## Zymomonas mobilis ZM4 proteome under aerobic versus anaerobic growth in rich medium (1 to 174 of 349)

Zymomonas mobilis is a facultative anaerobe that ferments glucose to ethanol but tolerates oxygen. Strain ZM4 was grown in rich glucose medium in bioreactors, either sparged with air or kept anaerobic under nitrogen and carbon dioxide. Both cultures were sampled in active growth, with half the glucose remaining. The comparison shows which proteins respond to oxygen exposure.

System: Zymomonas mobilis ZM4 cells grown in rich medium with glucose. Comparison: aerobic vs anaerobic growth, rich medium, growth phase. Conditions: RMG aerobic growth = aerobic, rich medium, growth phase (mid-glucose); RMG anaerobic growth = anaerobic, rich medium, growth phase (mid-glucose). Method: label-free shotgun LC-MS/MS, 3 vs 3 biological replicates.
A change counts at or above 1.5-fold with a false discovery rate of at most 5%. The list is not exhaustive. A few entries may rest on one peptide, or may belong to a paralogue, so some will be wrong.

Of 1383 proteins tested, 202 were higher and 147 lower in “RMG aerobic growth” than in “RMG anaerobic growth”.

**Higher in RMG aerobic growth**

| gene or accession | description | factor |
| --- | --- | --- |
| ZMO0101 | NAD-dependent epimerase/dehydratase | 86-fold |
| ZMO1753 | ferredoxin--NADP(+) reductase | 29-fold |
| ZMOp33x022 |  | 28-fold |
| ZMO1576 | Short-chain dehydrogenase/reductase SDR | 7.6-fold |
| ZMO1732 | Alkyl hydroperoxide reductase C | 6.6-fold |
| ZMO0208 | GCN5-related N-acetyltransferase | 6.2-fold |
| ZMO0256 |  | 5.9-fold |
| ZMO1541 | Ferrous iron transport protein B | 5.8-fold |
| ZMOp33x021 |  | 5.5-fold |
| ZMO1113 | FAD-dependent pyridine nucleotide-disulfide oxidoreductase | 5.3-fold |
| ZMO1754 | Aldehyde Dehydrogenase | 4.9-fold |
| ZMO0309 | Uncharacterized oxidoreductase YghA | 4.7-fold |
| ZMO0495 | Translocation and assembly module TamB C-terminal domain-containing protein | 4.6-fold |
| ZMO0425 | FeS assembly ATPase SufC | 4.5-fold |
| ZMO0423 | FeS assembly protein SufB | 4.3-fold |
| ZMO0426 | SufBD protein | 4.3-fold |
| ZMOp33x023 |  | 4.3-fold |
| trpR | NAD(P)H dehydrogenase (quinone) | 4.3-fold |
| ZMO0427 | Cysteine desulfurase | 4.2-fold |
| dapE | Succinyl-diaminopimelate desuccinylase | 4.1-fold |
| ZMO0085 | Methyl-accepting chemotaxis sensory transducer | 3.9-fold |
| ZMO1060 | Superoxide dismutase | 3.8-fold |
| mutM | Formamidopyrimidine-DNA glycosylase | 3.8-fold |
| ZMO0998 |  | 3.7-fold |
| ZMO1578 | Short-chain dehydrogenase/reductase SDR | 3.7-fold |
| ZMO1872 | DUF4230 domain-containing protein | 3.6-fold |
| ZMO0693 | OsmC family protein | 3.6-fold |
| ZMO1334 | YceI family protein | 3.5-fold |
| ZMO1603 | Beta-lactamase hydrolase-like protein phosphatase-like domain-containing protein | 3.5-fold |
| ZMO1216 | histidine kinase | 3.5-fold |
| ZMO0443 | Ribonucleoside-diphosphate reductase subunit beta | 3.5-fold |
| ZMO0286 | 26 kDa periplasmic immunogenic protein | 3.4-fold |
| ZMO0736 | Biotin carboxyl carrier protein of acetyl-CoA carboxylase | 3.4-fold |
| ZMO1984 | Aldo/keto reductase | 3.3-fold |
| ZMO0428 | FeS assembly SUF system protein | 3.3-fold |
| ZMO1211 | Pyridine nucleotide-disulfide oxidoreductase dimerization region | 3.2-fold |
| cysD | Sulfate adenylyltransferase subunit 2 | 3.2-fold |
| ddh | 2-hydroxyacid dehydrogenase homolog | 3.2-fold |
| ZMO0037 | PTS IIA-like nitrogen-regulatory protein PtsN | 3.2-fold |
| ZMO0754 | Sterol-binding domain protein | 3.2-fold |
| ZMO1861 | 2-nitropropane dioxygenase NPD | 3.2-fold |
| ZMO0004 |  | 3.1-fold |
| ZMO1373 | Uncharacterized protein | 3.1-fold |
| ZMO1261 | Extracellular solute-binding protein family 3 | 3.1-fold |
| cysH | Phosphoadenosine 5'-phosphosulfate reductase | 3.1-fold |
| ZMO0122 | Uncharacterized protein | 3.1-fold |
| ZMO1540 | FeoA family protein | 3.1-fold |
| ZMO1039 | Ribonucleoside-diphosphate reductase | 3-fold |
| ZMO1776 | Aminopeptidase | 3-fold |
| ZMO0429 | Iron-sulfur cluster assembly accessory protein | 3-fold |
| ZMO0918 | Catalase | 3-fold |
| uvrA | UvrABC system protein A | 3-fold |
| ZMO1007 | Uncharacterized protein | 3-fold |
| ZMO1874 | BolA family protein | 2.9-fold |
| ZMO0215 | 5-formyltetrahydrofolate cyclo-ligase | 2.9-fold |
| ZMO1945 | Phenazine biosynthesis protein PhzF family | 2.9-fold |
| ZMO0002 | Aminotransferase class I and II | 2.9-fold |
| cysG | Siroheme synthase | 2.9-fold |
| ZMO0748 | Cysteine synthase | 2.8-fold |
| ZMO0496 | Surface antigen (D15) | 2.8-fold |
| ZMO0753 | Glutaredoxin | 2.7-fold |
| ZMO0038 |  | 2.7-fold |
| ZMO1410 | Bacterioferritin | 2.7-fold |
| ZMOp33x012 |  | 2.7-fold |
| ZMO1064 | Phage shock protein B | 2.6-fold |
| ZMO1992 | Carboxymethylenebutenolidase | 2.6-fold |
| ZMOp36x018 |  | 2.6-fold |
| ZMO1648 | Type-5 uracil-DNA glycosylase | 2.6-fold |
| ZMO1065 | Phage shock protein C, PspC | 2.5-fold |
| ZMO1561 | Short-chain dehydrogenase/reductase SDR | 2.5-fold |
| ZMO1133 | Carbonic anhydrase | 2.4-fold |
| ZMO0915 | P-type Cu(+) transporter | 2.4-fold |
| ZMOp33x018 |  | 2.4-fold |

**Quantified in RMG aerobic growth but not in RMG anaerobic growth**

| id | protein | replicates detected |
| --- | --- | --- |
| ZMO1822 | TonB-dependent siderophore receptor | 3/3 |
| ZMO1983 | SMP-30/Gluconolaconase/LRE domain protein | 3/3 |
| ZMO0678 | Nitroreductase | 3/3 |
| ZMO0674 | Cupin domain-containing protein | 3/3 |
| ZMO0941 | NAD-dependent epimerase/dehydratase | 3/3 |
| ZMO1670 | Uncharacterized protein | 3/3 |
| ZMO1337 | Putative quercetin 2,3-dioxygenase ZMO1337 | 3/3 |
| ZMO1372 | Short-chain dehydrogenase/reductase SDR | 3/3 |
| ZMO1631 | TonB-dependent siderophore receptor | 3/3 |
| ZMO1849 | Alginate export domain-containing protein | 3/3 |
| ZMOp33x002 |  | 3/3 |
| ZMO1841 | Positive regulator of sigma E, RseC/MucC | 3/3 |
| ZMOp39x007 |  | 3/3 |
| ZMO0448 | Cell wall hydrolase SleB | 3/3 |
| ZMO1549 | BolA family protein | 3/3 |
| ZMO0653 | PurR-regulated permease PerM | 3/3 |
| ZMOp39x015 |  | 3/3 |
| ZMO0978 | Periplasmic binding protein | 3/3 |
| ZMO1587 | Uncharacterized protein | 3/3 |
| ZMO0822 | Uncharacterized protein | 3/3 |

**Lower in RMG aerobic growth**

| id | description | factor |
| --- | --- | --- |
| ZMO0113 | aminodeoxychorismate synthase | 8.9-fold |
| ZMO1432 | Fusaric acid resistance protein conserved region | 7.1-fold |
| ZMO1925 | Peptidase U32 | 6.4-fold |
| ZMO0371 | Aspartate racemase | 6.1-fold |
| sacB | Levansucrase | 5.8-fold |
| ZMO1570 | Formate acetyltransferase | 5.2-fold |
| ZMO0508 | GCN5-related N-acetyltransferase | 5.1-fold |
| ZMO0889 | Aldose 1-epimerase | 5.1-fold |
| ZMO1026 | Uncharacterized protein | 4.9-fold |
| ZMOp36x044 |  | 4.1-fold |
| gnl | Gluconolactonase | 4-fold |
| ZMO0925 | Cold-shock DNA-binding domain protein | 3.9-fold |
| ZMO0021 | 4Fe-4S ferredoxin-type domain-containing protein | 3.8-fold |
| ZMO0020 | LUD domain-containing protein | 3.8-fold |
| ZMO0868 | Hopene-associated glycosyltransferase HpnB | 3.7-fold |
| ZMO1536 | ATPase involved in DNA repair | 3.6-fold |
| ZMO1025 | Anaerobic ribonucleoside-triphosphate reductase | 3.4-fold |
| ZMO1530 | KpsF/GutQ family protein | 3.1-fold |
| ZMO1924 |  | 3.1-fold |
| ZMO0801 | Secretion protein HlyD family protein | 3-fold |
| ZMO0687 | Thiamine pyrophosphate protein TPP binding domain protein | 2.9-fold |
| thiC | Phosphomethylpyrimidine synthase | 2.8-fold |
| gfo | Glucose--fructose oxidoreductase | 2.8-fold |
| ZMO0128 | TonB-dependent receptor | 2.7-fold |
| ZMO0022 | Cysteine-rich domain-containing protein | 2.6-fold |
| ZMO0659 | HAD-superfamily subfamily IB hydrolase, TIGR01490 | 2.6-fold |
| ZMOp39x030 |  | 2.5-fold |
| ZMO0798 | RND efflux system, outer membrane lipoprotein, NodT family | 2.5-fold |
| fhs | Formate--tetrahydrofolate ligase | 2.4-fold |
| ZMO0548 | histidine kinase | 2.4-fold |
| ZMO1813 |  | 2.4-fold |
| ZMO1020 | ornithine decarboxylase | 2.4-fold |
| ZMO0361 | Transporter | 2.3-fold |
| ZMO1700 | Uncharacterized protein | 2.3-fold |
| ZMO1884 |  | 2.3-fold |
| ZMO1287 | Glycosyl transferase group 1 | 2.2-fold |
| ZMO1682 | Aminotransferase | 2.2-fold |
| leuB | 3-isopropylmalate dehydrogenase | 2.2-fold |
| ZMO0797 | Short-chain dehydrogenase/reductase SDR | 2.2-fold |
| pdxH | Pyridoxine/pyridoxamine 5'-phosphate oxidase | 2.2-fold |
| ZMO1922 | Capsule polysaccharide biosynthesis protein | 2.2-fold |
| ZMO0039 |  | 2.1-fold |
| ZMO0145 | Peptidase M28 | 2.1-fold |
| ZMO1842 | FAD:protein FMN transferase | 2.1-fold |
| ZMO1522 | TonB-dependent receptor | 2-fold |
| ZMO1593 | Peptidase M61 domain protein | 2-fold |
| ZMO1557 |  | 2-fold |
| ZMO1779 | Antibiotic biosynthesis monooxygenase | 2-fold |
| dxs2 | 1-deoxy-D-xylulose-5-phosphate synthase 2 | 2-fold |
| ZMO1336 | Transcriptional regulator, LysR family | 2-fold |
| ZMO1845 | PhnA protein | 2-fold |
| ZMO0137 | Sel1 domain protein repeat-containing protein | 2-fold |
| pgk | Phosphoglycerate kinase | 2-fold |
| atpH | ATP synthase subunit delta | 2-fold |
| ZMO0242 | H+transporting two-sector ATPase delta/epsilon subunit | 1.9-fold |
| ZMO0114 | Glutamine amidotransferase of anthranilate synthase | 1.9-fold |
| ZMO1961 | DUF2336 domain-containing protein | 1.9-fold |
| ZMO0695 | Uncharacterized protein | 1.9-fold |
| ZMO0604 | Flagellin domain protein | 1.9-fold |
| atpG | ATP synthase gamma chain | 1.9-fold |
| ZMO1681 | Uncharacterized transporter ZMO1681 | 1.9-fold |
| ZMO0671 |  | 1.9-fold |
| ZMO1000 |  | 1.9-fold |
| ZMO1117 | Glutamate synthase [NADPH] large chain | 1.9-fold |
| ZMO0874 | Hopanoid biosynthesis associated radical SAM protein HpnH | 1.8-fold |
| ZMO1955 | malate dehydrogenase (oxaloacetate-decarboxylating) | 1.8-fold |
| rpmD | Large ribosomal subunit protein uL30 | 1.8-fold |
| ZMO0573 | Glutaredoxin, GrxB family | 1.8-fold |
| ZMO1116 | Glutamate synthase, small subunit | 1.8-fold |
| ZMO0035 | Ankyrin | 1.8-fold |
| gap | Glyceraldehyde-3-phosphate dehydrogenase | 1.8-fold |
| ZMO2012 | Carrier domain-containing protein | 1.8-fold |
| clpS | ATP-dependent Clp protease adapter protein ClpS | 1.8-fold |

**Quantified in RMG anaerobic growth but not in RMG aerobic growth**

| id | protein | replicates detected |
| --- | --- | --- |
| ZMO0681 | CRISPR-associated helicase Cas3 family | 3/3 |
| ZMO1818 | 4Fe-4S ferredoxin iron-sulfur binding domain protein | 3/3 |
| ZMO0033 | UPF0260 protein ZMO0033 | 3/3 |
| ZMO0560 | Aminotransferase class I and II | 3/3 |
| ZMO0387 | Phage major head protein | 3/3 |
| ZMO2040 |  | 3/3 |
| ZMO1390 | Phosphatidate cytidylyltransferase | 3/3 |
| ZMO0841 | Chloride channel core | 3/3 |

Proteins raised under air include the SUF iron–sulfur cluster assembly machinery (SufB, SufC, SufBD and a cysteine desulfurase), superoxide dismutase, alkyl hydroperoxide reductase C and an OsmC-family peroxidase. These fit the need to repair oxygen-damaged iron–sulfur clusters and remove reactive oxygen species. Oxygen-sensitive anaerobic enzymes fall, namely formate acetyltransferase and the anaerobic ribonucleoside-triphosphate reductase.